# Proteins in whole sections of healthy human breast FFPE tissue (1 to 237 of 948)

Whole formalin-fixed, paraffin-embedded sections of pathologically normal breast tissue from reduction mammoplasty were processed with a published conventional FFPE proteomics protocol. This served as a benchmark for a new microscale glass-insert method. Proteins were identified by data-dependent mass spectrometry and ranked by spectral counts.

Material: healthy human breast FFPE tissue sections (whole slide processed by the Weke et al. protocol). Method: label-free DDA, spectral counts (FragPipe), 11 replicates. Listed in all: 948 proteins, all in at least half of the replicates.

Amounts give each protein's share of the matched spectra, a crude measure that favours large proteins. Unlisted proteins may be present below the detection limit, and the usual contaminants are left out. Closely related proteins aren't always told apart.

Albumin (ALB): 7.1%; Collagen alpha-3(VI) chain (COL6A3): 5.3%; Collagen alpha-1(XIV) chain (COL14A1): 2.1%; Vimentin (VIM): 1.8%; Collagen alpha-1(VI) chain (COL6A1): 1.6%; Basement membrane-specific heparan sulfate proteoglycan core protein (HSPG2): 1.4%; Complement C3 (C3): 1.4%; Serotransferrin (TF): 1.4%; Collagen alpha-2(VI) chain (COL6A2): 1.3%; Collagen alpha-1(I) chain (COL1A1): 1.2%; Hemoglobin subunit beta (HBB): 1.2%; Hemoglobin subunit alpha (HBA1): 1.1%; Fibrillin-1 (FBN1): 1%; Lumican (LUM): 0.92%; Immunoglobulin heavy constant gamma 1 (IGHG1): 0.83%; Mimecan (OGN): 0.82%; Myosin-9 (MYH9): 0.8%; Filamin-A (FLNA): 0.79%; Actin, cytoplasmic 1 (ACTB): 0.78%; Neuroblast differentiation-associated protein AHNAK (AHNAK): 0.77%; Actin, aortic smooth muscle (ACTA2): 0.77%; Apolipoprotein A-I (APOA1): 0.74%; Immunoglobulin heavy constant alpha 1 (IGHA1): 0.73%; Collagen alpha-2(I) chain (COL1A2): 0.71%; Annexin A2 (ANXA2): 0.69%.
Periostin (POSTN): 0.66%; Alpha-2-macroglobulin (A2M): 0.65%; Immunoglobulin kappa constant (IGKC): 0.63%; Fibrinogen alpha chain (FGA): 0.62%; Hemopexin (HPX): 0.62%; Decorin (DCN): 0.62%; Tubulin beta chain (TUBB): 0.57%; Immunoglobulin heavy constant gamma 2 (IGHG2): 0.56%; Complement C4-B (C4B): 0.56%; Alpha-1-antitrypsin (SERPINA1): 0.54%; Perilipin-1 (PLIN1): 0.51%; Talin-1 (TLN1): 0.49%; Ceruloplasmin (CP): 0.46%; Tubulin alpha-1A chain (TUBA1A): 0.45%; Spectrin alpha chain, non-erythrocytic 1 (SPTAN1): 0.45%; Alpha-enolase (ENO1): 0.45%; Collagen alpha-6(VI) chain (COL6A6): 0.43%; Biglycan (BGN): 0.43%; Fibrinogen beta chain (FGB): 0.42%; Fatty acid synthase (FASN): 0.42%; Laminin subunit beta-2 (LAMB2): 0.42%; Prelamin-A/C (LMNA): 0.41%; Plectin (PLEC): 0.41%; Gelsolin (GSN): 0.4%; Amine oxidase [copper-containing] 3 (AOC3): 0.4%.
Laminin subunit gamma-1 (LAMC1): 0.39%; Fibronectin (FN1): 0.38%; Alpha-actinin-1 (ACTN1): 0.37%; Pyruvate kinase PKM (PKM): 0.36%; Glyceraldehyde-3-phosphate dehydrogenase (GAPDH): 0.36%; Prolargin (PRELP): 0.36%; Immunoglobulin heavy constant mu (IGHM): 0.36%; EH domain-containing protein 2 (EHD2): 0.35%; Keratin, type I cytoskeletal 19 (KRT19): 0.35%; Apolipoprotein B-100 (APOB): 0.35%; Immunoglobulin lambda constant 3 (IGLC3): 0.34%; Perilipin-4 (PLIN4): 0.34%; Transforming growth factor-beta-induced protein ig-h3 (TGFBI): 0.33%; Vitamin D-binding protein (GC): 0.32%; Spectrin beta chain, non-erythrocytic 1 (SPTBN1): 0.31%; Histone H2B type 1-D (H2BC5): 0.31%; Keratin, type II cytoskeletal 8 (KRT8): 0.31%; Unconventional myosin-Ic (MYO1C): 0.31%; Vinculin (VCL): 0.3%; Hemoglobin subunit delta (HBD): 0.3%; Nidogen-1 (NID1): 0.3%; Keratin, type II cytoskeletal 7 (KRT7): 0.29%; Dermatopontin (DPT): 0.29%; ATP synthase F(1) complex subunit beta, mitochondrial (ATP5F1B): 0.29%; Annexin A5 (ANXA5): 0.28%.
Tenascin-X (TNXB): 0.27%; Heat shock 70 kDa protein 1A (HSPA1A): 0.27%; Clathrin heavy chain 1 (CLTC): 0.27%; Annexin A1 (ANXA1): 0.26%; Collagen alpha-1(IV) chain (COL4A1): 0.26%; Lactotransferrin (LTF): 0.26%; Histone H4 (H4C1): 0.25%; Haptoglobin (HP): 0.25%; Transitional endoplasmic reticulum ATPase (VCP): 0.24%; Histone H2A type 2-C (H2AC20): 0.23%; Fibrinogen gamma chain (FGG): 0.23%; Peptidyl-prolyl cis-trans isomerase A (PPIA): 0.23%; Collagen alpha-1(XII) chain (COL12A1): 0.22%; Fatty acid-binding protein, adipocyte (FABP4): 0.22%; Triosephosphate isomerase (TPI1): 0.22%; Prothrombin (F2): 0.22%; Annexin A6 (ANXA6): 0.21%; Asporin (ASPN): 0.21%; Elongation factor 1-alpha 1 (EEF1A1): 0.21%; Collagen alpha-2(IV) chain (COL4A2): 0.21%; Transgelin-2 (TAGLN2): 0.21%; Transketolase (TKT): 0.21%; Heat shock protein beta-1 (HSPB1): 0.2%; Ras GTPase-activating-like protein IQGAP1 (IQGAP1): 0.2%; Laminin subunit alpha-4 (LAMA4): 0.2%.
Elongation factor 2 (EEF2): 0.19%; Alpha-1-antichymotrypsin (SERPINA3): 0.19%; Phosphoglycerate kinase 1 (PGK1): 0.19%; ATP synthase F(1) complex subunit alpha, mitochondrial (ATP5F1A): 0.19%; Complement factor H (CFH): 0.18%; Ubiquitin-like modifier-activating enzyme 1 (UBA1): 0.18%; Transthyretin (TTR): 0.18%; Alpha-crystallin B chain (CRYAB): 0.18%, found in 10 of 11; Laminin subunit alpha-5 (LAMA5): 0.18%; Myosin-11 (MYH11): 0.18%; Glycerol-3-phosphate dehydrogenase [NAD(+)], cytoplasmic (GPD1): 0.18%, found in 10 of 11; Collagen alpha-1(III) chain (COL3A1): 0.18%; Galectin-1 (LGALS1): 0.18%; Apolipoprotein A-II (APOA2): 0.18%; Heterogeneous nuclear ribonucleoproteins A2/B1 (HNRNPA2B1): 0.18%; Microfibril-associated glycoprotein 4 (MFAP4): 0.17%; Transgelin (TAGLN): 0.17%; Profilin-1 (PFN1): 0.17%; Dihydropyrimidinase-related protein 2 (DPYSL2): 0.17%; Aldehyde dehydrogenase 1A1 (ALDH1A1): 0.17%; Glutathione S-transferase P (GSTP1): 0.17%; Peroxiredoxin-2 (PRDX2): 0.17%; Alpha-actinin-4 (ACTN4): 0.16%; Alpha-1B-glycoprotein (A1BG): 0.16%; Antithrombin-III (SERPINC1): 0.16%.
Alpha-1-antitrypsin (SERPINA1): 0.16%; Cytoplasmic dynein 1 heavy chain 1 (DYNC1H1): 0.16%; Alpha-2-HS-glycoprotein (AHSG): 0.16%; Histone H3.3 (H3-3A): 0.16%; Collagen alpha-1(XVIII) chain (COL18A1): 0.16%; Endoplasmin (HSP90B1): 0.16%; Methanethiol oxidase (SELENBP1): 0.15%; Protein disulfide-isomerase A3 (PDIA3): 0.15%; Fructose-bisphosphate aldolase A (ALDOA): 0.15%; Hormone-sensitive lipase (LIPE): 0.15%, found in 10 of 11; Catalase (CAT): 0.15%; Heat shock protein HSP 90-alpha (HSP90AA1): 0.14%; Vitronectin (VTN): 0.14%; All-trans-retinol dehydrogenase [NAD(+)] ADH1B (ADH1B): 0.14%; Complement factor B (B4E1Z4): 0.14%; 14-3-3 protein zeta/delta (YWHAZ): 0.14%; Ribonuclease inhibitor (RNH1): 0.14%; Histone H1.4 (H1-4): 0.14%; Keratin, type I cytoskeletal 18 (KRT18): 0.14%; Endoplasmic reticulum chaperone BiP (HSPA5): 0.14%; Phosphatidylethanolamine-binding protein 1 (PEBP1): 0.14%; Immunoglobulin heavy constant gamma 4 (IGHG4): 0.14%, found in 10 of 11; Beta-2-glycoprotein 1 (APOH): 0.13%; Heat shock protein beta-6 (HSPB6): 0.13%; EMILIN-1 (EMILIN1): 0.13%.
Inter-alpha-trypsin inhibitor heavy chain H2 (ITIH2): 0.13%; Moesin (MSN): 0.13%; Heat shock cognate 71 kDa protein (HSPA8): 0.13%; Trifunctional enzyme subunit alpha, mitochondrial (HADHA): 0.13%; Nidogen-2 (NID2): 0.13%; Plasminogen (PLG): 0.13%; Platelet glycoprotein 4 (CD36): 0.13%, found in 10 of 11; Peroxiredoxin-6 (PRDX6): 0.13%; Aldehyde dehydrogenase, mitochondrial (ALDH2): 0.13%; Inter-alpha-trypsin inhibitor heavy chain H1 (ITIH1): 0.13%; Caveolae-associated protein 1 (CAVIN1): 0.13%; Tropomyosin alpha-4 chain (TPM4): 0.13%; Protein disulfide-isomerase A6 (PDIA6): 0.13%; Liver carboxylesterase 1 (CES1): 0.12%; Apolipoprotein A-IV (APOA4): 0.12%; Neutral alpha-glucosidase AB (GANAB): 0.12%; Chymase (CMA1): 0.12%; L-lactate dehydrogenase A chain (LDHA): 0.12%; NADH-cytochrome b5 reductase 3 (CYB5R3): 0.12%; Ubiquitin-ribosomal protein eL40 fusion protein (UBA52): 0.12%; Filamin-B (FLNB): 0.11%; Heterogeneous nuclear ribonucleoprotein A1 (HNRNPA1): 0.11%; Pigment epithelium-derived factor (SERPINF1): 0.11%; Extended synaptotagmin-1 (ESYT1): 0.11%; Coagulation factor XIII A chain (F13A1): 0.11%.
Calmodulin-1 (CALM1): 0.11%; Guanine nucleotide-binding protein G(I)/G(S)/G(T) subunit beta-1 (GNB1): 0.11%; Tubulin beta-6 chain (TUBB6): 0.11%; Protein disulfide-isomerase (P4HB): 0.11%; Myosin regulatory light chain 12B (MYL12B): 0.11%; Inter-alpha-trypsin inhibitor heavy chain H4 (ITIH4): 0.11%; Immunoglobulin heavy constant gamma 3 (IGHG3): 0.11%; Polypyrimidine tract-binding protein 1 (PTBP1): 0.11%; 14-3-3 protein epsilon (YWHAE): 0.11%; Adenylyl cyclase-associated protein 1 (CAP1): 0.1%; Histone H2A type 2-B (H2AC21): 0.1%; Cytoplasmic aconitate hydratase (ACO1): 0.1%; Myosin light polypeptide 6 (MYL6): 0.099%; Malate dehydrogenase, mitochondrial (MDH2): 0.099%; Actin-related protein 3 (ACTR3): 0.098%; Tubulin beta-4B chain (TUBB4B): 0.098%; Cathepsin D (CTSD): 0.098%; Band 3 anion transport protein (SLC4A1): 0.097%; Angiotensinogen (AGT): 0.096%, found in 10 of 11; Rab GDP dissociation inhibitor beta (GDI2): 0.096%; Laminin subunit beta-1 (LAMB1): 0.095%; 14-3-3 protein beta/alpha (YWHAB): 0.094%; Glucose-6-phosphate isomerase (GPI): 0.092%; Plastin-2 (LCP1): 0.092%; Protein AMBP (AMBP): 0.092%.
Immunoglobulin kappa variable 3-20 (IGKV3-20): 0.091%; Nucleophosmin (NPM1): 0.091%; Carbonic anhydrase 1 (CA1): 0.09%, found in 10 of 11; Small ribosomal subunit protein uS2 (RPSA): 0.09%; Leucine-rich alpha-2-glycoprotein (LRG1): 0.089%, found in 10 of 11; 14-3-3 protein gamma (YWHAG): 0.089%; Phosphoglycerate mutase 1 (PGAM1): 0.089%; 60 kDa heat shock protein, mitochondrial (HSPD1): 0.088%; Serpin H1 (SERPINH1): 0.088%; Synaptic vesicle membrane protein VAT-1 homolog (VAT1): 0.087%; Flavin reductase (NADPH) (BLVRB): 0.087%; Long-chain-fatty-acid--CoA ligase 1 (ACSL1): 0.087%, found in 10 of 11; Heterogeneous nuclear ribonucleoprotein U (HNRNPU): 0.087%; Peroxiredoxin-5, mitochondrial (PRDX5): 0.085%; X-ray repair cross-complementing protein 5 (XRCC5): 0.084%; 6-phosphogluconate dehydrogenase, decarboxylating (PGD): 0.084%; Mast cell carboxypeptidase A (CPA3): 0.083%; Immunoglobulin lambda-like polypeptide 5 (IGLL5): 0.083%, found in 10 of 11; Kininogen-1 (KNG1): 0.082%; Protein S100-A11 (S100A11): 0.081%; Glycogen phosphorylase, brain form (PYGB): 0.08%; Desmoplakin (DSP): 0.079%; Actin, alpha skeletal muscle (ACTA1): 0.079%; Tubulointerstitial nephritis antigen-like (TINAGL1): 0.079%; Carbonyl reductase [NADPH] 1 (CBR1): 0.079%.
Cytosolic non-specific dipeptidase (CNDP2): 0.079%; Putative hydrolase DDAH2 (DDAH2): 0.079%; Zinc-alpha-2-glycoprotein (AZGP1): 0.079%; Septin-2 (SEPTIN2): 0.078%; Guanine nucleotide-binding protein G(I)/G(S)/G(T) subunit beta-2 (GNB2): 0.078%; Clusterin (CLU): 0.077%; Histidine-rich glycoprotein (HRG): 0.077%; Nucleolin (NCL): 0.077%; LIM and SH3 domain protein 1 (LASP1): 0.076%; Caldesmon (CALD1): 0.076%; Myosin-10 (MYH10): 0.075%; Parkinson disease protein 7 (PARK7): 0.075%.

Collagens (types I, VI and XIV), proteoglycans such as lumican, decorin and mimecan, and basement-membrane proteins rank highly, in keeping with the largely stromal and fibrous make-up of breast tissue. Adipocyte proteins such as perilipin-1, fatty acid synthase and AOC3 reflect the fat content of the gland. Albumin, hemoglobin, complement, fibrinogen and immunoglobulins come from blood and interstitial fluid retained in the tissue. Values are each protein's share of all spectral counts, not absolute amounts, and the 11 sections came from 6 donors.